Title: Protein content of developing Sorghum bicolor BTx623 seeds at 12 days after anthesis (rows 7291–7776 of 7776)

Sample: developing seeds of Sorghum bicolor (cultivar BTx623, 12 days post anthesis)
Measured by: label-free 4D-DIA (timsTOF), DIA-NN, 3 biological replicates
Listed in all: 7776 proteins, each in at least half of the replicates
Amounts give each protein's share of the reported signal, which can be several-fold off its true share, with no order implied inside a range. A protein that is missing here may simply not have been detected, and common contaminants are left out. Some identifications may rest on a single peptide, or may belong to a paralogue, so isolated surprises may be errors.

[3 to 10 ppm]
DET2, Steroid 5-alpha-reductase DET2
rpl22, Large ribosomal subunit protein uL22c
S250_18C08.17, Mediator of RNA polymerase II transcription subunit 21
Sb24P17cg_080, Uncharacterized protein
SCL25A, Arginine/serine-rich splicing factor SCL25A transcript I
SORBI_3001G015000, Hyaluronan/mRNA-binding protein domain-containing protein
SORBI_3001G017700, Diphthamide biosynthesis protein 2
SORBI_3001G018800, 60S ribosomal protein L44
SORBI_3001G022900, Ferredoxin
SORBI_3001G023800, Uncharacterized protein
SORBI_3001G034500, CRAL-TRIO domain-containing protein
SORBI_3001G038200, Uncharacterized protein
SORBI_3001G058300, Cell wall hydroxyproline-rich glycoprotein
SORBI_3001G063600, non-specific serine/threonine protein kinase
SORBI_3001G069000, ribose-5-phosphate isomerase
SORBI_3001G075600, Glycosyltransferase 2-like domain-containing protein
SORBI_3001G076600, TOD1/MUCI70 glycosyltransferase-like domain-containing protein
SORBI_3001G077300, Thioredoxin-like protein HCF164, chloroplastic
SORBI_3001G083500, Phytocyanin domain-containing protein
SORBI_3001G129500, Uncharacterized protein
SORBI_3001G134100, AMP-activated protein kinase glycogen-binding domain-containing protein
SORBI_3001G154600, GCK domain-containing protein
SORBI_3001G176200, FHA domain-containing protein
SORBI_3001G181600, Uncharacterized protein
SORBI_3001G187000, 4-coumarate--CoA ligase
SORBI_3001G217100, DRBM domain-containing protein
SORBI_3001G222500, RNA helicase
SORBI_3001G259300, Protein TIFY
SORBI_3001G303750, Flavin-containing monooxygenase
SORBI_3001G353600, ZC3H15/TMA46 family C-terminal domain-containing protein
SORBI_3001G363500, DIRP domain-containing protein
SORBI_3001G368900, DUF4005 domain-containing protein
SORBI_3001G378100, Putative GTP diphosphokinase RSH1, chloroplastic
SORBI_3001G393900, FAD-binding domain-containing protein
SORBI_3001G394800, Pre-mRNA-splicing factor Syf1/CRNKL1-like C-terminal HAT-repeats domain-containing protein
SORBI_3001G415300, MDR-like ABC transporter
SORBI_3001G424200, non-specific serine/threonine protein kinase
SORBI_3001G430400, Uncharacterized protein
SORBI_3001G431100, Plantacyanin
SORBI_3001G431200, Galactose oxidase-like Early set domain-containing protein
SORBI_3001G475200, Uncharacterized protein
SORBI_3001G485100, DUF7880 domain-containing protein
SORBI_3001G493200, poly(A)-specific ribonuclease
SORBI_3001G495300, RCK N-terminal domain-containing protein
SORBI_3001G496600, SH2 domain-containing protein
SORBI_3001G499200, MCAfunc domain-containing protein
SORBI_3001G512500, Protein CHAPERONE-LIKE PROTEIN OF POR1, chloroplastic
SORBI_3001G515700, Uncharacterized protein
SORBI_3001G523700, D-isomer specific 2-hydroxyacid dehydrogenase NAD-binding domain-containing protein
SORBI_3001G527600, Radical S-adenosyl methionine domain-containing protein 1, mitochondrial
SORBI_3002G003300, ATP-dependent DNA helicase 2 subunit KU70
SORBI_3002G004000, Photosynthetic NDH subunit of lumenal location 3, chloroplastic
SORBI_3002G039500, Adenylate kinase
SORBI_3002G051600, MMS19 nucleotide excision repair protein
SORBI_3002G068100, DDT domain-containing protein
SORBI_3002G070800, Glycosyltransferase
SORBI_3002G138000, Core Histone H2A/H2B/H3 domain-containing protein
SORBI_3002G192500, BAH-PHD domain-containing protein
SORBI_3002G201400, ZF-HD dimerization-type domain-containing protein
SORBI_3002G204100, Cytochrome c oxidase copper chaperone
SORBI_3002G268400, Uncharacterized protein
SORBI_3002G312700, Filament-like plant protein 3
SORBI_3002G335000, Mitochondrial pyruvate carrier
SORBI_3002G339300, Myosin motor domain-containing protein
SORBI_3002G348000, non-specific serine/threonine protein kinase
SORBI_3002G383300, Histone acetyltransferase
SORBI_3003G019900, Esterase
SORBI_3003G022900, RING-type domain-containing protein
SORBI_3003G039500, Uncharacterized protein
SORBI_3003G043400, t-SNARE coiled-coil homology domain-containing protein
SORBI_3003G058700, Protein phosphatase
SORBI_3003G059750, Bromo domain-containing protein
SORBI_3003G085700, Uncharacterized protein
SORBI_3003G103701, Serine/threonine-protein kinase ATM
SORBI_3003G141700, Large ribosomal subunit protein uL15/eL18 domain-containing protein
SORBI_3003G152400, Protein kinase domain-containing protein
SORBI_3003G156000, chitinase
SORBI_3003G160000, Ubiquitin-like protease family profile domain-containing protein
SORBI_3003G179300, Knottins-like domain-containing protein
SORBI_3003G182300, RING-type domain-containing protein
SORBI_3003G194800, EF-hand domain-containing protein
SORBI_3003G203600, Aldehyde dehydrogenase 1
SORBI_3003G209400, Uncharacterized protein
SORBI_3003G218700, Uncharacterized protein
SORBI_3003G230700, CBS domain-containing protein
SORBI_3003G231900, Uncharacterized protein
SORBI_3003G283300, Pectinesterase inhibitor domain-containing protein
SORBI_3003G285600, Uncharacterized protein
SORBI_3003G294400, VQ domain-containing protein
SORBI_3003G304600, UDP-arabinopyranose mutase
SORBI_3003G311900, non-specific serine/threonine protein kinase
SORBI_3003G320500, Phytocyanin domain-containing protein
SORBI_3003G333700, Cysteine synthase
SORBI_3003G341700, Exocyst subunit Exo70 family protein
SORBI_3003G348800, UDP-glucuronate decarboxylase
SORBI_3003G354000, protein-serine/threonine phosphatase
SORBI_3003G361100, Nematode resistance protein-like HSPRO2
SORBI_3003G395600, Magnesium transporter
SORBI_3003G397500, Uncharacterized protein
SORBI_3003G410600, Exostosin GT47 domain-containing protein
SORBI_3003G421300, ALOG domain-containing protein
SORBI_3003G432300, Uncharacterized protein
SORBI_3004G047900, CBS domain-containing protein
SORBI_3004G065200, protein-serine/threonine phosphatase
SORBI_3004G067500, Negative regulator of systemic acquired resistance SNI1
SORBI_3004G070100, Exostosin GT47 domain-containing protein
SORBI_3004G128200, non-specific serine/threonine protein kinase
SORBI_3004G144500, Peptidase A1 domain-containing protein
SORBI_3004G152100, DUF1990 domain-containing protein
SORBI_3004G158200, RING-type domain-containing protein
SORBI_3004G179200, DUF3082 domain-containing protein
SORBI_3004G180500, NADH:flavin oxidoreductase/NADH oxidase N-terminal domain-containing protein
SORBI_3004G189800, ABC1 atypical kinase-like domain-containing protein
SORBI_3004G190800, Galectin domain-containing protein
SORBI_3004G198000, Protein kinase domain-containing protein
SORBI_3004G213600, Disease resistance R13L4/SHOC-2-like LRR domain-containing protein
SORBI_3004G238801, Expansin
SORBI_3004G267800, NmrA-like domain-containing protein
SORBI_3004G274600, MDR-like ABC transporter
SORBI_3004G311600, LysM domain-containing protein
SORBI_3004G322300, Anaphase-promoting complex subunit 4
SORBI_3004G348300, Serine/threonine-protein phosphatase
SORBI_3004G357300, Uncharacterized protein
SORBI_3005G024700, Major facilitator superfamily (MFS) profile domain-containing protein
SORBI_3005G026600, Phosphoglycerate mutase-like protein 4
SORBI_3005G034700, PHD-type domain-containing protein
SORBI_3005G056000, CBS domain-containing protein
SORBI_3005G062700, NIF system FeS cluster assembly NifU C-terminal domain-containing protein
SORBI_3005G072500, Amino acid transporter transmembrane domain-containing protein
SORBI_3006G002201, Peptidase S26 domain-containing protein
SORBI_3006G031300, Peptidase A1 domain-containing protein
SORBI_3006G053500, RecQ-mediated genome instability protein 1
SORBI_3006G057300, Fe2OG dioxygenase domain-containing protein
SORBI_3006G065800, UMP kinase
SORBI_3006G088100, Nuclear speckle splicing regulatory protein 1 N-terminal domain-containing protein
SORBI_3006G109300, RING-type domain-containing protein
SORBI_3006G118800, GDSL esterase/lipase
SORBI_3006G131200, DNA-directed RNA polymerase subunit
SORBI_3006G133000, DUF642 domain-containing protein
SORBI_3006G133500, Uncharacterized protein
SORBI_3006G139900, Glycosyltransferase
SORBI_3006G155300, Uncharacterized protein
SORBI_3006G161900, Autophagy-related protein 13 N-terminal domain-containing protein
SORBI_3006G207600, Uncharacterized protein
SORBI_3006G209500, TFIIE beta domain-containing protein
SORBI_3006G217000, Imidazoleglycerol-phosphate dehydratase
SORBI_3006G226700, NAD-dependent epimerase/dehydratase domain-containing protein
SORBI_3006G228700, non-specific serine/threonine protein kinase
SORBI_3006G236500, RRM domain-containing protein
SORBI_3006G241800, Protein kinase domain-containing protein
SORBI_3006G261300, adenylate kinase
SORBI_3006G277600, Peroxidase
SORBI_3007G017100, Uncharacterized protein
SORBI_3007G018700, Kinesin-like protein
SORBI_3007G059200, Uncharacterized protein
SORBI_3007G084200, Ubiquitin-specific protease family C19-related protein
SORBI_3007G088300, Seed maturation protein
SORBI_3007G090537, Preprotein translocase subunit SECY, chloroplastic
SORBI_3007G130300, BAH domain-containing protein
SORBI_3007G155900, BZIP domain-containing protein
SORBI_3007G159000, J domain-containing protein
SORBI_3007G168300, Probable UDP-N-acetylglucosamine--peptide N-acetylglucosaminyltransferase SPINDLY
SORBI_3007G169000, Water stress and hypersensitive response domain-containing protein
SORBI_3007G169100, GST N-terminal domain-containing protein
SORBI_3007G178100, RING-type domain-containing protein
SORBI_3007G187800, MtN19-like protein
SORBI_3007G201100, Oxysterol-binding protein
SORBI_3007G207000, SBP-type domain-containing protein
SORBI_3007G210400, Lipoxygenase
SORBI_3008G001400, Uncharacterized protein
SORBI_3008G013300, Uncharacterized protein
SORBI_3008G047500, HTH OST-type domain-containing protein
SORBI_3008G073600, PHD finger protein ALFIN-LIKE
SORBI_3008G088857, Amidohydrolase-related domain-containing protein
SORBI_3008G089700, SGF29 C-terminal domain-containing protein
SORBI_3008G107500, WRKY domain-containing protein
SORBI_3008G112100, 1-acylglycerol-3-phosphate O-acyltransferase
SORBI_3008G115900, Mitochondrial substrate carrier family protein ucpB
SORBI_3008G117200, Uncharacterized protein
SORBI_3008G139800, Glutamine amidotransferase type-2 domain-containing protein
SORBI_3008G172700, Protease Do-like 5, chloroplastic
SORBI_3008G176300, Uncharacterized protein
SORBI_3008G192800, non-specific serine/threonine protein kinase
SORBI_3009G004400, tRNA (adenine(58)-N(1))-methyltransferase
SORBI_3009G010600, Retinoblastoma-related protein
SORBI_3009G023700, Uncharacterized protein
SORBI_3009G070200, Derlin
SORBI_3009G083400, RRM domain-containing protein
SORBI_3009G088800, Uncharacterized protein
SORBI_3009G119000, J domain-containing protein
SORBI_3009G119100, Phosphotransferase
SORBI_3009G127400, Protein PALE CRESS, chloroplastic
SORBI_3009G130000, Dienelactone hydrolase domain-containing protein
SORBI_3009G178400, procollagen-proline 4-dioxygenase
SORBI_3009G205800, Glycosyltransferase
SORBI_3009G225900, Ribosomal protein L35A
SORBI_3009G237200, 60S ribosomal protein L13
SORBI_3009G238100, PORR domain-containing protein
SORBI_3009G249900, Jasmonic acid-amido synthetase JAR1
SORBI_3010G005600, CRAL-TRIO domain-containing protein
SORBI_3010G012300, Uncharacterized protein
SORBI_3010G031900, Early nodulin
SORBI_3010G037800, DUF1618 domain-containing protein
SORBI_3010G045200, Succinate dehydrogenase assembly factor 4, mitochondrial
SORBI_3010G059500, RNA helicase
SORBI_3010G059900, Fe2OG dioxygenase domain-containing protein
SORBI_3010G069700, Cytochrome P450
SORBI_3010G103000, SFR19-like C-terminal domain-containing protein
SORBI_3010G177200, Polyadenylate-binding protein
SORBI_3010G178700, Uncharacterized protein
SORBI_3010G186700, glucan endo-1,3-beta-D-glucosidase
SORBI_3010G195500, NAD-dependent epimerase/dehydratase domain-containing protein
SORBI_3010G199600, Nudix hydrolase domain-containing protein
SORBI_3010G205900, Uncharacterized protein
SORBI_3010G206900, Transcription initiation factor TFIID subunit 1
SORBI_3010G209000, RNA polymerase II C-terminal domain phosphatase-like
SORBI_3010G209300, No apical meristem-associated C-terminal domain-containing protein
SORBI_3010G228400, RING-CH-type domain-containing protein
SORBI_3010G247800, E3 ubiquitin protein ligase
SORBI_3010G250400, Subtilisin-like protease SBT2.6
SORBI_3010G262433, glyceraldehyde-3-phosphate dehydrogenase (phosphorylating)
SORBI_3010G268400, Peptidase A1 domain-containing protein

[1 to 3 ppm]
CBL02, Calcineurin B-like protein
CIPK03, non-specific serine/threonine protein kinase
SORBI_3001G026200, J domain-containing protein
SORBI_3001G072500, THO complex subunit 2
SORBI_3001G100700, Bowman-Birk serine protease inhibitors family domain-containing protein
SORBI_3001G104300, 16S rRNA (uracil(1498)-N(3))-methyltransferase
SORBI_3001G108500, CRAL-TRIO domain-containing protein
SORBI_3001G109400, glucan endo-1,3-beta-D-glucosidase
SORBI_3001G113400, Seed maturation protein PM41
SORBI_3001G115300, RRM domain-containing protein
SORBI_3001G125300, Ethylene-insensitive protein 2
SORBI_3001G137100, Homeobox domain-containing protein
SORBI_3001G149500, Dehydrin 13
SORBI_3001G154200, DUF4005 domain-containing protein
SORBI_3001G167000, Uncharacterized protein
SORBI_3001G206500, Nucleolar complex protein 2 homolog
SORBI_3001G233400, Citrate transporter-like domain-containing protein
SORBI_3001G234800, H(+)/Pi cotransporter
SORBI_3001G261545, Deoxyribodipyrimidine photo-lyase
SORBI_3001G281600, Cyclin-dependent kinase E-1
SORBI_3001G282100, Uncharacterized protein
SORBI_3001G289800, BAH domain-containing protein
SORBI_3001G316200, D-isomer specific 2-hydroxyacid dehydrogenase NAD-binding domain-containing protein
SORBI_3001G322900, HIT-type domain-containing protein
SORBI_3001G346900, Trimethylguanosine synthase
SORBI_3001G351000, Phospho-2-dehydro-3-deoxyheptonate aldolase
SORBI_3001G351500, Peptidase C14 caspase domain-containing protein
SORBI_3001G354800, Uncharacterized protein
SORBI_3001G357200, RRM domain-containing protein
SORBI_3001G374400, HMA domain-containing protein
SORBI_3001G382500, Bms1-type G domain-containing protein
SORBI_3001G395800, SMP-30/Gluconolactonase/LRE-like region domain-containing protein
SORBI_3001G402500, W2 domain-containing protein
SORBI_3001G407600, Uncharacterized protein
SORBI_3001G413200, DUF7953 domain-containing protein
SORBI_3001G425700, non-specific serine/threonine protein kinase
SORBI_3001G450700, HSF-type DNA-binding domain-containing protein
SORBI_3001G458600, Beta-glucosidase
SORBI_3001G474700, Transmembrane protein 135 N-terminal domain-containing protein
SORBI_3001G476700, Protein DETOXIFICATION
SORBI_3001G500000, FAD-binding domain-containing protein
SORBI_3001G512900, J domain-containing protein
SORBI_3001G521100, DNA polymerase delta small subunit
SORBI_3001G531300, GH16 domain-containing protein
SORBI_3001G542450, Glycosyl transferase 48 domain-containing protein
SORBI_3001G543500, Major facilitator superfamily (MFS) profile domain-containing protein
SORBI_3002G033500, Cell differentiation protein rcd1
SORBI_3002G041300, Uncharacterized protein
SORBI_3002G045200, Protein kinase domain-containing protein
SORBI_3002G092200, Vesicle-associated membrane protein 724
SORBI_3002G119700, Ankyrin repeat domain-containing protein
SORBI_3002G140700, Lipase
SORBI_3002G154400, RecF/RecN/SMC N-terminal domain-containing protein
SORBI_3002G161000, RRM domain-containing protein
SORBI_3002G162200, Knottin scorpion toxin-like domain-containing protein
SORBI_3002G177500, SAWADEE domain-containing protein
SORBI_3002G195000, CENP-V/GFA domain-containing protein
SORBI_3002G228600, Alpha/beta hydrolase fold-3 domain-containing protein
SORBI_3002G230100, Carbonic anhydrase
SORBI_3002G243100, Uncharacterized protein
SORBI_3002G247300, BZIP domain-containing protein
SORBI_3002G274100, Oxidoreductase-like domain-containing protein
SORBI_3002G274800, Staygreen protein domain-containing protein
SORBI_3002G281600, DNA/RNA-binding protein Alba-like domain-containing protein
SORBI_3002G303200, BLOC-1-related complex subunit 6 C-terminal helix domain-containing protein
SORBI_3002G328200, X8 domain-containing protein
SORBI_3002G337400, Glycosyltransferase
SORBI_3002G340700, Secretory carrier-associated membrane protein
SORBI_3002G345500, Knottins-like domain-containing protein
SORBI_3002G355400, U-box domain-containing protein
SORBI_3002G359000, Formin-like protein
SORBI_3002G363800, S phase cyclin A-associated protein in the endoplasmic reticulum N-terminal domain-containing protein
SORBI_3002G366800, RRM domain-containing protein
SORBI_3002G387100, X8 domain-containing protein
SORBI_3002G397600, protein-serine/threonine phosphatase
SORBI_3002G427300, protein-serine/threonine phosphatase
SORBI_3003G004100, Uncharacterized protein
SORBI_3003G013600, Uncharacterized protein
SORBI_3003G023400, Protein SCAR
SORBI_3003G023666, Peptide N-acetyl-beta-D-glucosaminyl asparaginase amidase A N-terminal domain-containing protein
SORBI_3003G025000, Delta(3)-Delta(2)-enoyl-CoA isomerase
SORBI_3003G093600, Protein-lysine N-methyltransferase SORBI_3003G093600
SORBI_3003G094200, Alanyl-transfer RNA synthetases family profile domain-containing protein
SORBI_3003G111200, Bowman-Birk serine protease inhibitors family domain-containing protein
SORBI_3003G117600, Flowering-promoting factor 1-like protein 1
SORBI_3003G169600, Mitochondrial carrier protein
SORBI_3003G181600, Calcium permeable stress-gated cation channel 1
SORBI_3003G181700, GPI mannosyltransferase 2
SORBI_3003G186000, RAVE complex protein Rav1 C-terminal domain-containing protein
SORBI_3003G246700, Iron-sulfur cluster assembly protein
SORBI_3003G257900, Cytochrome b561 and DOMON domain-containing protein
SORBI_3003G273500, Probable magnesium transporter
SORBI_3003G284200, Aminotransferase class V domain-containing protein
SORBI_3003G298300, OPA3-like protein
SORBI_3003G301900, Phosphatidate cytidylyltransferase
SORBI_3003G314800, Peptidase A1 domain-containing protein
SORBI_3003G315166, Inositol hexakisphosphate and diphosphoinositol-pentakisphosphate kinase
SORBI_3003G316200, Vacuole membrane protein KMS1
SORBI_3003G316700, Katanin p80 WD40 repeat-containing subunit B1 homolog
SORBI_3003G321000, AB hydrolase-1 domain-containing protein
SORBI_3003G322700, Uncharacterized protein
SORBI_3003G330000, U3 small nucleolar RNA-associated protein 11
SORBI_3003G369200, DNA polymerase
SORBI_3003G372700, EDRF1 N-terminal domain-containing protein
SORBI_3003G394300, UDP-N-acetylglucosamine--peptide N-acetylglucosaminyltransferase SPINDLY
SORBI_3003G407200, CG-1 domain-containing protein
SORBI_3003G412700, serine C-palmitoyltransferase
SORBI_3003G426400, glutathione transferase
SORBI_3003G429200, NAD(P)H dehydrogenase (quinone)
SORBI_3003G436600, Box C/D snoRNA protein 1
SORBI_3003G440900, Cell wall invertase
SORBI_3004G024200, Bax inhibitor 1
SORBI_3004G026200, Uncharacterized protein
SORBI_3004G030200, Uncharacterized protein
SORBI_3004G039100, KIN17-like protein
SORBI_3004G093700, Tetraspanin-2
SORBI_3004G095400, EF-hand domain-containing protein
SORBI_3004G097800, Abscisic acid receptor PYL2
SORBI_3004G113800, Uncharacterized protein
SORBI_3004G146800, RING-type E3 ubiquitin transferase
SORBI_3004G156800, Pseudouridine synthase RsuA/RluA-like domain-containing protein
SORBI_3004G167600, Arginine/serine-rich splicing factor
SORBI_3004G173600, Thioredoxin domain-containing protein
SORBI_3004G179300, Chloride channel protein
SORBI_3004G182900, PHD finger protein ALFIN-LIKE
SORBI_3004G183800, Clp ATPase C-terminal domain-containing protein
SORBI_3004G184400, Myb/SANT-like DNA-binding domain-containing protein
SORBI_3004G198900, SWI/SNF-like complex subunit BAF250 C-terminal domain-containing protein
SORBI_3004G203400, Repressor of RNA polymerase III transcription
SORBI_3004G203800, Steroid nuclear receptor ligand-binding
SORBI_3004G208900, Uncharacterized protein
SORBI_3004G221600, Uncharacterized protein
SORBI_3004G229800, Glycosyltransferase
SORBI_3004G271500, Uncharacterized protein
SORBI_3004G277100, Pectinesterase inhibitor domain-containing protein
SORBI_3004G305100, Uncharacterized protein
SORBI_3004G319300, Fungal lipase-like domain-containing protein
SORBI_3004G329201, Cytochrome c oxidase copper chaperone
SORBI_3004G343900, Haloacid dehalogenase-like hydrolase domain-containing protein
SORBI_3004G345400, Actin-related protein 2/3 complex subunit
SORBI_3004G348900, Uncharacterized protein
SORBI_3004G352900, Uncharacterized protein
SORBI_3004G353100, Sugar phosphate transporter domain-containing protein
SORBI_3004G357000, Protein kinase domain-containing protein
SORBI_3005G015600, Uncharacterized protein
SORBI_3005G070600, Knottin scorpion toxin-like domain-containing protein
SORBI_3005G116500, Salutaridine reductase
SORBI_3005G148600, Bowman-Birk serine protease inhibitors family domain-containing protein
SORBI_3005G170000, Thioredoxin domain-containing protein
SORBI_3005G174700, Defensin-like protein
SORBI_3005G201100, Kinesin motor domain-containing protein
SORBI_3005G215400, Bowman-Birk serine protease inhibitors family domain-containing protein
SORBI_3005G232100, Uncharacterized protein
SORBI_3006G016600, Mitochondrial inner membrane protease subunit 2
SORBI_3006G051000, DNA primase large subunit C-terminal domain-containing protein
SORBI_3006G073900, HVA22-like protein
SORBI_3006G126700, Mitotic spindle checkpoint protein MAD2
SORBI_3006G128800, Uncharacterized protein
SORBI_3006G138800, adenine phosphoribosyltransferase
SORBI_3006G149700, Senescence regulator
SORBI_3006G155500, Uncharacterized protein
SORBI_3006G196700, Uncharacterized protein
SORBI_3006G207300, DNA ligase
SORBI_3006G209400, protein-serine/threonine phosphatase
SORBI_3006G212100, Vacuolar ATPase assembly integral membrane protein VMA21 homolog
SORBI_3006G234300, Uncharacterized protein
SORBI_3006G243100, Exonuclease domain-containing protein
SORBI_3006G250800, ABC1 atypical kinase-like domain-containing protein
SORBI_3006G252300, BSD domain-containing protein
SORBI_3006G256100, DM2 domain-containing protein
SORBI_3006G274500, Uncharacterized protein
SORBI_3007G011300, DDHD domain-containing protein
SORBI_3007G012900, Ribosomal protein L19
SORBI_3007G027700, Uncharacterized protein
SORBI_3007G029200, WPP domain-associated protein
SORBI_3007G060000, PB1 domain-containing protein
SORBI_3007G063200, Core Histone H2A/H2B/H3 domain-containing protein
SORBI_3007G075301, Knottins-like domain-containing protein
SORBI_3007G076700, Oxygen-dependent coproporphyrinogen-III oxidase, chloroplastic
SORBI_3007G128000, Cytochrome P450
SORBI_3007G130400, Uncharacterized protein
SORBI_3007G131100, JmjC domain-containing protein
SORBI_3007G168100, Uncharacterized protein
SORBI_3007G168400, ATPase inhibitor
SORBI_3007G184200, Uncharacterized protein
SORBI_3007G184700, Uncharacterized protein
SORBI_3008G042700, E2F/DP family winged-helix DNA-binding domain-containing protein
SORBI_3008G072900, MADS-box transcription factor
SORBI_3008G082900, HIT domain-containing protein
SORBI_3008G088851, Uncharacterized protein
SORBI_3008G101900, Plastid division regulator MinE
SORBI_3008G140100, Purple acid phosphatase
SORBI_3008G150000, Extra-large guanine nucleotide-binding protein 1
SORBI_3008G153000, MATH domain-containing protein
SORBI_3008G166300, RING-type domain-containing protein
SORBI_3008G191500, BGGP Beta-1-3-galactosyl-O-glycosyl-glycoprotein
SORBI_3009G004600, Transcription initiation factor IIA subunit 2
SORBI_3009G012600, Replication protein A subunit
SORBI_3009G017400, Protein-tyrosine-phosphatase MKP1
SORBI_3009G030800, Beta-carotene isomerase D27-like C-terminal domain-containing protein
SORBI_3009G034400, F-box domain-containing protein
SORBI_3009G034500, MDR-like ABC transporter
SORBI_3009G043500, Sulfite oxidase
SORBI_3009G070400, Hyaluronan/mRNA-binding protein domain-containing protein
SORBI_3009G078600, Esterase
SORBI_3009G082200, Cysteine-rich receptor-like protein kinase 10
SORBI_3009G114500, thiamine diphosphokinase
SORBI_3009G118600, eRF1/Pelota-like N-terminal domain-containing protein
SORBI_3009G137200, SUZ domain-containing protein
SORBI_3009G141400, Uncharacterized protein
SORBI_3009G142000, GYF domain-containing protein
SORBI_3009G153500, PGG domain-containing protein
SORBI_3009G153700, Histone deacetylase domain-containing protein
SORBI_3009G160700, Uncharacterized protein
SORBI_3009G191000, MATH domain-containing protein
SORBI_3009G194000, Mannosyltransferase
SORBI_3009G197901, O-methyltransferase dimerisation domain-containing protein
SORBI_3009G205100, C3H1-type domain-containing protein
SORBI_3009G210100, Pentacotripeptide-repeat region of PRORP domain-containing protein
SORBI_3009G234500, Cold acclimation protein COR413-TM1
SORBI_3009G241700, 2-oxoglutarate-dependent dioxygenase DAO
SORBI_3009G246400, all-trans-nonaprenyl-diphosphate synthase [geranyl-diphosphate specific]
SORBI_3009G252600, AAA+ ATPase domain-containing protein
SORBI_3010G024000, transketolase
SORBI_3010G033600, BRCT domain-containing protein
SORBI_3010G040800, RRM domain-containing protein
SORBI_3010G041000, RecA family profile 1 domain-containing protein
SORBI_3010G052600, AP2/ERF domain-containing protein
SORBI_3010G058900, BSD domain-containing protein
SORBI_3010G072400, SAC domain-containing protein
SORBI_3010G133500, AT-hook motif nuclear-localized protein
SORBI_3010G156000, GDSL esterase/lipase
SORBI_3010G161600, Peroxidase
SORBI_3010G171400, DUF4408 domain-containing protein
SORBI_3010G211100, Uncharacterized protein
SORBI_3010G239600, RNA polymerase I-specific transcription initiation factor RRN3
SORBI_3010G249500, Mitogen-activated protein kinase
SORBI_3010G262100, Uncharacterized protein
SORBI_3K016900, Arginyl-tRNA--protein transferase

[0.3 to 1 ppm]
SORBI_3001G056300, BHLH domain-containing protein
SORBI_3001G280100, ABC1 atypical kinase-like domain-containing protein
SORBI_3001G286500, TTI1 N-terminal TPR domain-containing protein
SORBI_3001G369800, Monocopper oxidase-like protein SKU5
SORBI_3002G374200, DNA-directed RNA polymerase subunit
SORBI_3003G011400, Water stress and hypersensitive response domain-containing protein
SORBI_3003G062400, PHD finger protein ALFIN-LIKE
SORBI_3003G140900, F-box domain-containing protein
SORBI_3003G154700, AAA+ ATPase domain-containing protein
SORBI_3003G199300, Uncharacterized protein
SORBI_3003G395000, Cysteine proteinase
SORBI_3004G235500, Uncharacterized protein
SORBI_3004G297800, Uncharacterized protein
SORBI_3004G323700, RING-type domain-containing protein
SORBI_3005G090300, glycerophosphodiester phosphodiesterase
SORBI_3005G228000, Charged multivesicular body protein 2a
SORBI_3006G112100, Uncharacterized protein
SORBI_3007G000700, Choline transporter-like protein
SORBI_3007G009000, WRKY19-like zinc finger domain-containing protein
SORBI_3007G047000, Knottin scorpion toxin-like domain-containing protein
SORBI_3007G161600, SET domain-containing protein
SORBI_3009G002300, CNH domain-containing protein
SORBI_3010G223100, Polymerase nucleotidyl transferase domain-containing protein
SORBI_3010G233700, GDSL esterase/lipase
SORBI_3010G238100, Uncharacterized protein